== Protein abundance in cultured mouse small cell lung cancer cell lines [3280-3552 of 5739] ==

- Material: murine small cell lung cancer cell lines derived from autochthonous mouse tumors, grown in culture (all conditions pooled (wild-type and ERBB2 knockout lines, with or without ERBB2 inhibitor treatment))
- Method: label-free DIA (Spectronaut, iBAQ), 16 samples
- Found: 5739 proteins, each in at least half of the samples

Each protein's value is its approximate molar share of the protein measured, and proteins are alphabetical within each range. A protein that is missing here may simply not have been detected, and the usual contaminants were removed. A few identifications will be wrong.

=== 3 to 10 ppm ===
gene	name
Abraxas2	BRISC complex subunit Abraxas 2
Acox1	Peroxisomal acyl-coenzyme A oxidase 1
Acp2	Lysosomal acid phosphatase
Adh7	All-trans-retinol dehydrogenase [NAD(+)] ADH7
Agpat1	1-acyl-sn-glycerol-3-phosphate acyltransferase alpha
Akap1	A-kinase anchor protein 1, mitochondrial
Aldh6a1	Methylmalonate-semialdehyde/malonate-semialdehyde dehydrogenase [acylating], mitochondrial
Alkbh5	RNA demethylase ALKBH5
Anapc2	Anaphase-promoting complex subunit 2
Anapc5	Anaphase-promoting complex subunit 5
Ankmy2	Ankyrin repeat and MYND domain-containing protein 2
Ankrd28	Serine/threonine-protein phosphatase 6 regulatory ankyrin repeat subunit A
Apbb2	Amyloid beta precursor protein binding family B member 2
Arl6ip6	ADP-ribosylation factor-like protein 6-interacting protein 6
Arsb	Arylsulfatase B
Atad2	ATPase family AAA domain-containing protein 2
Ate1	Arginyl-tRNA--protein transferase 1
Atl2	Atlastin-2
Aven	Cell death regulator Aven
Babam2	BRISC and BRCA1-A complex member 2
Bcs1l	Mitochondrial chaperone BCS1
Birc6	Dual E2 ubiquitin-conjugating enzyme/E3 ubiquitin-protein ligase BIRC6
Bloc1s3	Biogenesis of lysosome-related organelles complex 1 subunit 3
Brd4	Bromodomain-containing protein 4
Bub1b	Mitotic checkpoint serine/threonine-protein kinase BUB1 beta
Ccdc50	Coiled-coil domain-containing protein 50
Ccdc9	Coiled-coil domain-containing protein 9
Cd47	Leukocyte surface antigen CD47
Cdc34	Ubiquitin-conjugating enzyme E2 R1
Cdc73	Parafibromin
Cep170	Centrosomal protein of 170 kDa
Cfap20	Cilia- and flagella-associated protein 20
Champ1	Chromosome alignment-maintaining phosphoprotein 1
Clcn5	H(+)/Cl(-) exchange transporter 5
Clpb	Mitochondrial disaggregase
Cnnm4	Metal transporter CNNM4
Cnot3	CCR4-NOT transcription complex subunit 3
Coa3	Cytochrome c oxidase assembly factor 3 homolog, mitochondrial
Cog8	Conserved oligomeric Golgi complex subunit 8
Commd1	COMM domain-containing protein 1
Commd7	COMM domain-containing protein 7
Commd9	COMM domain-containing protein 9
Cpt1a	Carnitine O-palmitoyltransferase 1, liver isoform
Crot	Peroxisomal carnitine O-octanoyltransferase
Ctc1	CST complex subunit CTC1
Cuta	Protein CutA
Czib	CXXC motif containing zinc binding protein
Dars2	Aspartate--tRNA ligase, mitochondrial
Dcp1a	mRNA-decapping enzyme 1A
Ddhd2	Triacylglycerol hydrolase DDHD2
Ddx50	ATP-dependent RNA helicase DDX50
Ddx51	ATP-dependent RNA helicase DDX51
Dera	Deoxyribose-phosphate aldolase
Dhcr24	Delta(24)-sterol reductase
Dhx29	ATP-dependent RNA helicase DHX29
Dok1	Docking protein 1
Efemp1	EGF-containing fibulin-like extracellular matrix protein 1
Ehbp1l1	EH domain-binding protein 1-like protein 1
Eml1	Echinoderm microtubule-associated protein-like 1
Eogt	EGF domain-specific O-linked N-acetylglucosamine transferase
Ephb4	Ephrin type-B receptor 4
Erap1	Endoplasmic reticulum aminopeptidase 1
Erc1	ELKS/Rab6-interacting/CAST family member 1
Esrp1	Epithelial splicing regulatory protein 1
Exog	Nuclease EXOG, mitochondrial
Fam89b	Leucine repeat adapter protein 25
Farp1	FERM, ARHGEF and pleckstrin domain-containing protein 1
Fdft1	Squalene synthase
Fem1b	Protein fem-1 homolog B
Fez2	Fasciculation and elongation protein zeta-2
Fndc3b	Fibronectin type III domain-containing protein 3B
Frmd8	FERM domain-containing protein 8
Gaa	Lysosomal alpha-glucosidase
Gabpa	GA-binding protein alpha chain
Galnt7	N-acetylgalactosaminyltransferase 7
Gba1	Lysosomal acid glucosylceramidase
Gdap2	Ganglioside-induced differentiation-associated protein 2
Ggps1	Geranylgeranyl pyrophosphate synthase
Gins4	DNA replication complex GINS protein SLD5
Git2	ARF GTPase-activating protein GIT2
Gja1	Gap junction alpha-1 protein
Gltp	Glycolipid transfer protein
Gna13	Guanine nucleotide-binding protein subunit alpha-13
Golm2	Protein GOLM2
Gorasp1	Golgi reassembly-stacking protein 1
Gpaa1	GPI-anchor transamidase component GPAA1
Gsk3a	Glycogen synthase kinase-3 alpha
Gtf3c5	General transcription factor 3C polypeptide 5
Hars2	Histidine--tRNA ligase, mitochondrial
Hspa2	Heat shock-related 70 kDa protein 2
Inpp5f	Phosphatidylinositide phosphatase SAC2
IntS13	Integrator complex subunit 13
Isg20l2	Interferon-stimulated 20 kDa exonuclease-like 2
Ivns1abp	Influenza virus NS1A-binding protein homolog
Jund	Transcription factor JunD
Kat7	Histone acetyltransferase KAT7
Kif3a	Kinesin-like protein KIF3A
Kif3b	Kinesin-like protein KIF3B
Kin	DNA/RNA-binding protein KIN17
Kirrel1	Kin of IRRE-like protein 1
Knstrn	Small kinetochore-associated protein
Krr1	KRR1 small subunit processome component homolog
Leo1	RNA polymerase-associated protein LEO1
Lgals9	Galectin-9
Limd1	LIM domain-containing protein 1
Lpcat4	Lysophospholipid acyltransferase LPCAT4
Lrrc1	Leucine-rich repeat-containing protein 1
Luzp1	Leucine zipper protein 1
Macrod1	ADP-ribose glycohydrolase MACROD1
Man2a1	Alpha-mannosidase 2
Mdp1	Magnesium-dependent phosphatase 1
Mecp2	Methyl-CpG-binding protein 2
Med14	Mediator of RNA polymerase II transcription subunit 14
Med19	Mediator of RNA polymerase II transcription subunit 19
Med27	Mediator of RNA polymerase II transcription subunit 27
Med31	Mediator of RNA polymerase II transcription subunit 31
Mettl26	Methyltransferase-like 26
Mgat1	Alpha-1,3-mannosyl-glycoprotein 2-beta-N-acetylglucosaminyltransferase
Micall2	MICAL-like protein 2
Morf4l1	Mortality factor 4-like protein 1
Mvk	Mevalonate kinase
Myo5a	Unconventional myosin-Va
Natd1	Protein NATD1
Nck1	SH2/SH3 adapter protein Nck1
Nck2	Cytoplasmic protein NCK2
Ncstn	Nicastrin
Ndc1	Nucleoporin NDC1
Ndufaf1	Complex I intermediate-associated protein 30, mitochondrial
Ndufaf5	Arginine-hydroxylase NDUFAF5, mitochondrial
Ndufs8	NADH dehydrogenase [ubiquinone] iron-sulfur protein 8, mitochondrial
Nelfa	Negative elongation factor A
Neu1	Sialidase-1
Nfib	Nuclear factor 1 B-type
Nfkbib	NF-kappa-B inhibitor beta
Nisch	Nischarin
Nop9	Nucleolar protein 9
Nsmce3	Non-structural maintenance of chromosomes element 3 homolog
Nt5dc3	5'-nucleotidase domain-containing protein 3
Nucks1	Nuclear ubiquitous casein and cyclin-dependent kinase substrate 1
Nudt16l1	Tudor-interacting repair regulator protein
Nusap1	Nucleolar and spindle-associated protein 1
Papola	Poly(A) polymerase alpha
Patj	InaD-like protein
Patl1	Protein PAT1 homolog 1
Pbrm1	Protein polybromo-1
Pcca	Propionyl-CoA carboxylase alpha chain, mitochondrial
Pcm1	Pericentriolar material 1 protein
Pelp1	Proline-, glutamic acid- and leucine-rich protein 1
Pfkp	ATP-dependent 6-phosphofructokinase, platelet type
Pgs1	CDP-diacylglycerol--glycerol-3-phosphate 3-phosphatidyltransferase, mitochondrial
Phlda1	Pleckstrin homology-like domain family A member 1
Pi4k2a	Phosphatidylinositol 4-kinase type 2-alpha
Pik3c2a	Phosphatidylinositol 4-phosphate 3-kinase C2 domain-containing subunit alpha
Plcg2	1-phosphatidylinositol 4,5-bisphosphate phosphodiesterase gamma-2
Plekhf1	Pleckstrin homology domain-containing family F member 1
Plekho2	Pleckstrin homology domain-containing family O member 2
Pls1	Plastin-1
Poglut2	Protein O-glucosyltransferase 2
Polr2d	DNA-directed RNA polymerase II subunit RPB4
Pop7	Ribonuclease P protein subunit p20
Ppp6r1	Serine/threonine-protein phosphatase 6 regulatory subunit 1
Prorsd1	Prolyl-tRNA synthetase associated domain-containing protein 1
Proser2	Proline and serine-rich protein 2
Prss22	Brain-specific serine protease 4
Pten	Phosphatidylinositol 3,4,5-trisphosphate 3-phosphatase and dual-specificity protein phosphatase PTEN
Ptgfrn	Prostaglandin F2 receptor negative regulator
Ptgr2	Prostaglandin reductase 2
Ptk7	Inactive tyrosine-protein kinase 7
Rab32	Ras-related protein Rab-32
Rab33b	Ras-related protein Rab-33B
Rab3gap1	Rab3 GTPase-activating protein catalytic subunit
Rab3gap2	Rab3 GTPase-activating protein non-catalytic subunit
Rabep2	Rab GTPase-binding effector protein 2
Ranbp10	Ran-binding protein 10
Ranbp9	Ran-binding protein 9
Rap2b	Ras-related protein Rap-2b
Rbl1	Retinoblastoma-like protein 1
Rbm19	Probable RNA-binding protein 19
Rbm38	RNA-binding protein 38
Rbm42	RNA-binding protein 42
Rcn1	Reticulocalbin-1
Reep3	Receptor expression-enhancing protein 3
Rell1	RELT-like protein 1
Rgl3	Ral guanine nucleotide dissociation stimulator-like 3
Rhpn2	Rhophilin-2
Riok2	Serine/threonine-protein kinase RIO2
Rnaseh2b	Ribonuclease H2 subunit B
Rnf20	E3 ubiquitin-protein ligase BRE1A
Rnf213	E3 ubiquitin-protein ligase RNF213
Rpp40	Ribonuclease P protein subunit p40
Rps6ka4	Ribosomal protein S6 kinase alpha-4
Rps6kb1	Ribosomal protein S6 kinase beta-1
Rybp	RING1 and YY1-binding protein
Sbno1	Protein strawberry notch homolog 1
Senp1	Sentrin-specific protease 1
Septin5	Septin-5
Shroom2	Protein Shroom2
Skic3	Superkiller complex protein 3
Slc25a17	Peroxisomal membrane protein PMP34
Slc25a22	Mitochondrial glutamate carrier 1
Smarcd3	SWI/SNF-related matrix-associated actin-dependent regulator of chromatin subfamily D member 3
Smc5	Structural maintenance of chromosomes protein 5
Smg9	Nonsense-mediated mRNA decay factor SMG9
Smyd2	N-lysine methyltransferase SMYD2
Snx16	Sorting nexin-16
Spats2	Spermatogenesis-associated serine-rich protein 2
Spc24	Kinetochore protein Spc24
Sppl2a	Signal peptide peptidase-like 2A
Srek1	Splicing regulatory glutamine/lysine-rich protein 1
Srrm1	Serine/arginine repetitive matrix protein 1
Ss18	Protein SSXT
Ssr3	Translocon-associated protein subunit gamma
Stat3	Signal transducer and activator of transcription 3
Stbd1	Starch-binding domain-containing protein 1
Stk38	Serine/threonine-protein kinase 38
Stk38l	Serine/threonine-protein kinase 38-like
Stk4	Serine/threonine-protein kinase 4
Stn1	CST complex subunit STN1
Suox	Sulfite oxidase, mitochondrial
Supv3l1	ATP-dependent RNA helicase SUPV3L1, mitochondrial
Suz12	Polycomb protein Suz12
Taok3	Serine/threonine-protein kinase TAO3
Tarbp2	RISC-loading complex subunit TARBP2
Tatdn1	Deoxyribonuclease TATDN1
Tbcd	Tubulin-specific chaperone D
Tex10	Testis-expressed protein 10
Tex30	Testis-expressed protein 30
Tfb1m	Dimethyladenosine transferase 1, mitochondrial
Tfcp2	Alpha-globin transcription factor CP2
Tma16	Translation machinery-associated protein 16
Tmed1	Transmembrane emp24 domain-containing protein 1
Tmem14c	Transmembrane protein 14C
Tmem209	Transmembrane protein 209
Tmem9	Proton-transporting V-type ATPase complex assembly regulator TMEM9
Tmx4	Thioredoxin-related transmembrane protein 4
Tnpo2	Transportin-2
Tom1l2	TOM1-like protein 2
Tox4	TOX high mobility group box family member 4
Tp53rkb	EKC/KEOPS complex subunit Tp53rkb
Tprkb	EKC/KEOPS complex subunit Tprkb
Trappc1	Trafficking protein particle complex subunit 1
Trappc2	Trafficking protein particle complex subunit 2
Trappc4	Trafficking protein particle complex subunit 4
Trim59	Tripartite motif-containing protein 59
Triobp	TRIO and F-actin-binding protein
Trip12	E3 ubiquitin-protein ligase TRIP12
Trmt11	tRNA (guanine(10)-N(2))-methyltransferase TRMT11
Ttc21b	Tetratricopeptide repeat protein 21B
Tuba8	Tubulin alpha-8 chain
Tubb2b	Tubulin beta-2B chain
Tuft1	Tuftelin
Ube3c	Ubiquitin-protein ligase E3C
Urod	Uroporphyrinogen decarboxylase
Vac14	Protein VAC14 homolog
Vamp4	Vesicle-associated membrane protein 4
Vangl1	Vang-like protein 1
Vps11	Vacuolar protein sorting-associated protein 11 homolog
Vps37b	Vacuolar protein sorting-associated protein 37B
Vps4a	Vacuolar protein sorting-associated protein 4A
Vps51	Vacuolar protein sorting-associated protein 51 homolog
Washc2	WASH complex subunit 2
Wdr45b	WD repeat domain phosphoinositide-interacting protein 3
Wdr89	WD repeat-containing protein 89
Wnk1	Serine/threonine-protein kinase WNK1
Wwc2	Protein WWC2
Xpo7	Exportin-7
Xpot	Exportin-T
Zbtb7a	Zinc finger and BTB domain-containing protein 7A
Zc3h11a	Zinc finger CCCH domain-containing protein 11A
Znf428	Zinc finger protein 428
Znf771	Zinc finger protein 771
Znf787	Zinc finger protein 787
Znhit6	Box C/D snoRNA protein 1